Sus scrofa GNL2 Nucleolar GTP-binding protein 2

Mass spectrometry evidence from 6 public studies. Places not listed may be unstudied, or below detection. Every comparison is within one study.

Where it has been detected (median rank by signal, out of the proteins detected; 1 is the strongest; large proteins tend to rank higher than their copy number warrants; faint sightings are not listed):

- granulosa cells  no. 1800 of 3700 (2 studies)
- ileum  no. 2100 of 3300 (1 study)
- anterior pituitary cells  no. 3100 of 6400 (1 study)
- jejunum  no. 2400 of 3500 (1 study)
- pancreatic ductal organoids  no. 4000 of 8300 (1 study)
- pancreas  no. 3800 of 6000 (1 study)